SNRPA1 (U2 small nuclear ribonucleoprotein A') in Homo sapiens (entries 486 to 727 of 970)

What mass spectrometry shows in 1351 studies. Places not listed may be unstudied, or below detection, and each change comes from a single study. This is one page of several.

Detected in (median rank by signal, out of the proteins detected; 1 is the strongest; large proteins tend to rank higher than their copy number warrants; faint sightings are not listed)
medial ganglionic eminence  #460 of 760 (1 study)
fibroblasts  #1400 of 6800 (5 studies, 470 to 1700)
HFE cells  #680 of 1700 (1 study)
lateral ganglionic eminence  #460 of 770 (1 study)
mature monocyte-derived dendritic cells  #1000 of 3800 (1 study)
H4 neuroglioma cells  #980 of 3500 (1 study)
HCA2 fibroblasts  #740 of 2000 (1 study)
pancreatic islets  #1100 of 4700 (3 studies, 1000 to 2200)
air-liquid interface bronchial epithelial cultures (Homo sapiens with Rhinovirus C)  #730 of 1900 (1 study)
adrenal gland  #1400 of 6900 (2 studies)
bladder cancer cell lines  #1200 of 4900 (1 study)
GAMG cells  #1400 of 7000 (2 studies, 910 to 1900)
articular chondrocytes  #1400 of 7200 (1 study)
MDA-MB-231 cells  #1100 of 4200 (39 studies, middle half 830 to 1200)
Ewing sarcoma cells  #1500 of 7300 (1 study)
lung tumor  #1200 of 4700 (5 studies, 710 to 1500)
blood outgrowth endothelial cells  #1600 of 8300 (1 study)
C3A cells  #1000 of 3400 (1 study)
iPSC-derived astrocytes  #1400 of 6800 (4 studies, 380 to 1800)
SUIT-2 cells  #820 of 2300 (2 studies, 760 to 890)
hepatic stellate cells  #1400 of 6400 (1 study)
glioblastoma cells  #1200 of 5000 (6 studies, 510 to 2500)
HK-2 cells (Homo sapiens with Severe acute respiratory syndrome coronavirus 2)  #1100 of 4300 (1 study)
HFF-1 cells  #1200 of 4700 (4 studies, 820 to 1300)
HFF-1 cells (Homo sapiens with Human betaherpesvirus 5)  #1200 of 5100 (1 study)
monocytes  #940 of 2900 (4 studies, 720 to 1200)
prostate cancer organoids  #1500 of 7100 (1 study)
AsPC-1 cells  #1100 of 4000 (3 studies, 830 to 2100)
hepatic progenitor cells  #1000 of 3400 (1 study)
dental pulp stem cells  #1200 of 4400 (1 study)
SW1710 cells  #880 of 2500 (1 study)
colorectal tumor  #1100 of 4000 (5 studies, 870 to 1600)
NCH82 cells  #890 of 2600 (1 study)
HaCaT cells (Homo sapiens with Human alphaherpesvirus 1)  #1300 of 5800 (1 study)
ACHN cells  #1000 of 3400 (1 study)
Panc 10.05 cells  #1300 of 5500 (1 study)
fibroblasts (Homo sapiens with human cytomegalovirus)  #1400 of 6600 (1 study)
Capan-2 cells  #860 of 2400 (3 studies, 830 to 1200)
BxPC-3 cells  #850 of 2400 (1 study)
KCNR cells  #1600 of 8700 (1 study)
Mast97 cells  #1600 of 8700 (1 study)
lung microvascular endothelial cells  #1200 of 4600 (1 study)
blood neutrophils  #1100 of 3900 (8 studies, middle half 1100 to 1200)
Hs 578T cells  #1300 of 5600 (2 studies, 1200 to 1400)
BT12 cells  #860 of 2400 (1 study)
prostate  #1200 of 4700 (2 studies)
aortic endothelial cells  #1400 of 6100 (2 studies, 1100 to 1600)
olfactory neuroepithelial cells  #960 of 2900 (1 study)
Caki-2 cells  #1000 of 3300 (1 study)
BT40 cells  #1200 of 4600 (1 study)
SNU-423 cells  #1500 of 6600 (1 study)
monocyte-derived mature dendritic cells  #1100 of 3900 (1 study)
Ishikawa cells  #1300 of 5400 (2 studies, 1200 to 1500)
RPE1 cells  #990 of 3000 (5 studies, 870 to 1700)
skin-derived mast cells  #1100 of 4100 (1 study)
choroid plexus organoids  #1400 of 6300 (1 study)
T47D cells  #1200 of 4300 (8 studies, middle half 830 to 1500)
BT-20 cells  #1400 of 6000 (2 studies, 1100 to 1700)
HepAD38 cells  #1200 of 4400 (1 study)
N/TERT keratinocytes  #1200 of 4700 (1 study)
HEK293T cells (Homo sapiens with Human immunodeficiency virus 2)  #520 of 820 (1 study)
HaCaT cells  #910 of 2500 (9 studies, middle half 780 to 990)
SNU-387 cells  #1400 of 6300 (2 studies, 600 to 2300)
2102Ep cells  #1000 of 3200 (1 study)
astrocytes  #1200 of 4000 (3 studies, 780 to 1300)
fibroblastic foci  #950 of 2700 (1 study)
HCCLM3 cells  #1400 of 5800 (1 study)
iPSC-derived microglia  #1500 of 6500 (3 studies, 910 to 1900)
umbilical cord blood  #860 of 2200 (1 study)
MRC-5 cells (Homo sapiens with Simian adenovirus Y25 with Severe acute respiratory syndrome coronavirus 2)  #1400 of 5900 (1 study)
dermal lymphatic endothelial cells  #1300 of 4600 (1 study)
internal thoracic artery endothelial cells  #1000 of 3000 (1 study)
gingival fibroblasts (Homo sapiens with Human alphaherpesvirus 1)  #1300 of 5200 (1 study)
MRC-5 cells  #1300 of 4700 (2 studies, 890 to 1700)
CFPAC-1 cells  #870 of 2200 (2 studies, 790 to 940)
mammary epithelial and breast cancer cell lines  #1200 of 4300 (1 study)
LN-18 cells  #890 of 2300 (1 study)
epidermis of skin equivalent  #1100 of 3700 (1 study)
amniotic fluid cells  #980 of 2700 (1 study)
monocyte-derived mature dendritic cells (Homo sapiens with Human alphaherpesvirus 1)  #1200 of 3900 (1 study)
LUHMES cells  #1300 of 4700 (2 studies, 440 to 2100)
THP-1 macrophages (Homo sapiens with Vaccinia virus)  #1600 of 7200 (1 study)
NCI-H1650 cells  #1100 of 3300 (1 study)
AGS cells  #1400 of 5300 (3 studies, 960 to 1400)
patient-derived tumoroids  #1500 of 6600 (1 study)
colon organoids  #1100 of 3300 (3 studies, 630 to 1400)
iPSC-derived cortical neurons  #1400 of 5500 (2 studies, 480 to 2300)
RPTEC/TERT1 cells  #1100 of 3300 (2 studies)
NCI-H838 cells  #1100 of 3100 (1 study)
dorsal subventricular zone  #530 of 770 (1 study)
exocrine pancreas parenchyma  #1500 of 5900 (1 study)
H1975 cells  #1000 of 3000 (1 study)
breast  #1500 of 5900 (3 studies, 1300 to 2200)
MAST109 cells  #1800 of 8700 (1 study)
JJN-3 cells  #1800 of 8400 (1 study)
duodenum  #740 of 1500 (1 study)
jejunal mucosa  #1500 of 6400 (1 study)
peripheral blood leukocytes  #1200 of 4100 (1 study)
oral squamous cell carcinoma  #1300 of 4600 (1 study)
trophectoderm stem cells  #1100 of 3000 (1 study)
HEK293T cells (Homo sapiens with Severe acute respiratory syndrome coronavirus 2)  #1400 of 5200 (1 study)
H292 cells  #800 of 1700 (1 study)
hepatocyte-like cells  #1100 of 3300 (1 study)
HK-2 cells  #1300 of 4600 (2 studies, 1200 to 1400)
OCI-Ly1 cells  #1700 of 7900 (1 study)
Caco-2 cells  #1400 of 4900 (6 studies, 500 to 3000)
iPSC-derived myoblasts  #1500 of 5700 (1 study)
monocytes (Homo sapiens with Zika virus)  #1000 of 2800 (1 study)
A-498 cells  #1400 of 5300 (2 studies, 1100 to 1800)
HFFF-TERT fibroblasts (Homo sapiens with Human betaherpesvirus 5)  #1600 of 7000 (2 studies, 1300 to 2000)
limbal epithelial stem cells  #1300 of 4100 (1 study)
HPDE cells  #990 of 2500 (1 study)
jejunal enterocytes  #1500 of 6200 (1 study)
HPAF-II cells  #1000 of 2700 (3 studies, 360 to 1000)
Hs 766T cells  #960 of 2400 (2 studies, 930 to 1000)
colon  #1300 of 4300 (8 studies, middle half 1200 to 1600)
cerebellar cortex  #550 of 790 (1 study)
endothelial cells  #1300 of 4300 (1 study)
fibroblasts (Homo sapiens with Murine respirovirus)  #1700 of 7300 (1 study)
striatum  #570 of 840 (1 study)
intestinal organoid monolayers (Homo sapiens with microbial community)  #1600 of 6300 (1 study)
lung  #1400 of 4700 (7 studies, 1100 to 1600)
SW1990 cells  #1700 of 7000 (1 study)
subcutaneous adipose tissue  #1400 of 4800 (2 studies, 1300 to 1400)
skin  #1200 of 3400 (10 studies, middle half 950 to 1800)
TEX cells  #1600 of 6800 (1 study)
HPAC cells  #980 of 2400 (3 studies, 820 to 2000)
pancreatic neuroendocrine neoplasm  #1700 of 7000 (1 study)
MCF7 and T47D cells  #1700 of 7400 (1 study)
OSU-CLL cells  #590 of 840 (1 study)
ECRF24 cells  #1200 of 3300 (1 study)
WM-266-4 cells  #1000 of 2500 (1 study)
A673 cells  #1600 of 5900 (2 studies, 720 to 2400)
C-33 A cells  #760 of 1400 (1 study)
pancreas  #1200 of 3600 (6 studies, 410 to 1500)
GP2d cells  #1600 of 6200 (1 study)
SU-DIPGXIII cells  #1100 of 2600 (1 study)
NB1 cells  #1900 of 8300 (2 studies, 410 to 3400)
monocyte-derived macrophages  #1500 of 5000 (8 studies, middle half 1200 to 1600)
D283 Med cells  #2000 of 9600 (1 study)
cervical squamous cell carcinoma cells  #1700 of 6300 (1 study)
pancreatic stroma  #1500 of 5300 (1 study)
ovary  #1300 of 3600 (2 studies)
granulosa cells  #1400 of 4000 (4 studies, 760 to 1500)
HFFF-TERT fibroblasts (Homo sapiens with Vaccinia virus)  #1800 of 6900 (2 studies, 1700 to 1900)
ovarian carcinoma  #1400 of 4400 (1 study)
BJ fibroblasts  #1100 of 2500 (1 study)
monocyte-derived mature dendritic cells (Homo sapiens with Human alphaherpesvirus 2)  #1400 of 3900 (1 study)
H226 cells  #1200 of 3100 (1 study)
HFFF-TERT fibroblasts  #1800 of 6900 (2 studies, 1800 to 1900)
ARPE-19 cells  #1800 of 6600 (2 studies, 1100 to 2500)
SiHa cells (Homo sapiens with Human papillomavirus type 16)  #1400 of 3900 (1 study)
meninges  #1200 of 3100 (1 study)
adipose tissue mast cells  #1200 of 3000 (1 study)
pancreatic ductal adenocarcinoma cells  #840 of 1400 (1 study)
ileum  #1300 of 3500 (1 study)
bone marrow stromal stem cells  #1300 of 3700 (1 study)
menstrual blood-derived mesenchymal stem cells  #790 of 1300 (1 study)
bone marrow mesenchymal stromal cells  #1500 of 4800 (2 studies, 1200 to 1900)
keratinocytes  #1400 of 4100 (6 studies, 1000 to 1800)
primary hepatocytes  #1600 of 5400 (2 studies, 1500 to 1800)
kidney tubulointerstitium  #1800 of 6800 (1 study)
GSC456 glioblastoma stem cells  #1900 of 7000 (1 study)
HepaRG cells  #1000 of 2200 (1 study)
urothelial tumor cells  #1400 of 3700 (1 study)
colon goblet cells  #1900 of 6800 (1 study)
skin mast cells  #1200 of 2900 (1 study)
triple-negative breast cancer cells  #1100 of 2300 (1 study)
differentiated neural progenitor cells  #1800 of 5900 (1 study)
H1688 cells  #1100 of 2200 (1 study)
macrophages  #1400 of 3900 (1 study)
786-O cells  #1000 of 1900 (2 studies, 770 to 1200)
synovial membrane  #1900 of 7000 (1 study)
skin fibroblasts  #1500 of 4400 (7 studies, 600 to 3700)
glioblastoma tumor  #1300 of 3100 (1 study)
thyroid gland  #1500 of 4100 (2 studies, 1200 to 1800)
CD8+ T cell clones  #1200 of 2800 (1 study)
cortical neurons  #1100 of 2200 (1 study)
myospheres  #1100 of 2500 (1 study)
dermal fibroblasts  #1700 of 5300 (10 studies, middle half 1200 to 2000)
KMS-34 cells  #1600 of 4700 (1 study)
kidney tubular epithelial cells  #2200 of 9200 (1 study)
cardiac fibroblasts  #1300 of 3200 (2 studies, 1100 to 1500)
proximal tubular epithelial cells  #1900 of 6400 (1 study)
NCI-H1568 cells  #2000 of 7200 (1 study)
synovial fibroblasts  #1500 of 4100 (2 studies, 1200 to 1700)
143B cells  #1600 of 4500 (1 study)
meningioma  #1100 of 2100 (1 study)
iPSC-derived neural stem cells  #910 of 1500 (1 study)
kidney  #1400 of 3600 (6 studies, 1000 to 2100)
adipose-derived stem cells  #1300 of 3100 (1 study)
pancreatic tumor epithelium  #1300 of 3200 (1 study)
KGN cells  #1500 of 4100 (3 studies, 1200 to 2100)
Tig120 fibroblasts  #1400 of 3500 (1 study)
HFF-1 cells (Homo sapiens with Monkeypox virus)  #1300 of 3000 (1 study)
neutrophils  #1300 of 2900 (5 studies, 330 to 1500)
kidney tubules  #1700 of 5000 (1 study)
lung alveoli  #980 of 1700 (1 study)
intracellular in epithelial cells (Pseudomonas aeruginosa with Homo sapiens)  #1600 of 4200 (1 study)
SK-MEL-239 cells  #1700 of 4700 (1 study)
HFFF2 cells (Homo sapiens with Human betaherpesvirus 5)  #2000 of 6800 (1 study)
hTERT-BJ-5ta fibroblasts  #1200 of 2300 (1 study)
podocytes  #1300 of 2700 (2 studies, 1000 to 1500)
myotubes  #1200 of 2500 (3 studies, 1100 to 1300)
HFFF2 cells  #2000 of 6700 (1 study)
pancreatic tumor  #1800 of 5100 (4 studies, 1700 to 2100)
iPSC-derived neural stem cells (Homo sapiens with Dengue virus)  #960 of 1500 (1 study)
AML blasts  #1900 of 5800 (2 studies, 800 to 3000)
blood serum  #910 of 1300 (1 study)
iPSC-derived macrophages  #1700 of 4500 (4 studies, 1300 to 4600)
iPSC-derived retinal pigment epithelium  #2200 of 7600 (1 study)
B cells  #1300 of 2900 (3 studies, 540 to 1400)
stem cell-derived cardiomyocyte aggregates  #1600 of 4000 (1 study)
stratum corneum  #1500 of 3500 (1 study)
mature scar  #970 of 1400 (1 study)
urinary bladder  #1800 of 4600 (1 study)
iPSC-derived neural stem cells (Homo sapiens with Zika virus)  #1000 of 1500 (1 study)
PC-3 and PC-3M cells  #1300 of 2600 (1 study)
metastatic tumor  #1200 of 2100 (1 study)
HFFF-TERT fibroblasts (Homo sapiens with human cytomegalovirus)  #2000 of 5800 (1 study)
honeycomb cyst airway  #1600 of 3500 (1 study)
cartilage chondrocytes  #1500 of 3100 (1 study)
myoblasts  #1400 of 2700 (2 studies, 1100 to 1600)
bone marrow mesenchymal progenitor cells  #1600 of 3500 (1 study)
liver  #1800 of 4800 (18 studies, middle half 1400 to 2200)
T2 cells  #1800 of 4700 (1 study)
thyroid  #1200 of 1900 (1 study)
bronchial epithelial cells  #1600 of 3700 (3 studies, 1100 to 2000)
92-1 cells  #1500 of 2900 (1 study)
kidney cortex  #1500 of 3100 (3 studies, 510 to 2100)
olfactory mucosa  #1600 of 3300 (1 study)
UPMD2 cells  #1500 of 3200 (1 study)
colon mucosa  #1700 of 3700 (4 studies, 1400 to 1900)
brain  #2000 of 5100 (3 studies, 1000 to 2700)
foreskin fibroblasts  #1500 of 3000 (3 studies, 1300 to 2000)
bronchial epithelial cells (Homo sapiens with Severe acute respiratory syndrome-related coronavirus)  #2000 of 5400 (1 study)
heart left ventricle  #2300 of 6800 (2 studies, 2000 to 2600)
nasal mucosa  #1800 of 4000 (1 study)
NCI-H929 cells  #2600 of 8500 (1 study)
bronchial epithelial cells (Homo sapiens with Severe acute respiratory syndrome coronavirus 2)  #2000 of 5400 (1 study)
thoracic aorta  #2300 of 6800 (1 study)
nasal epithelium ALI culture  #1800 of 4300 (1 study)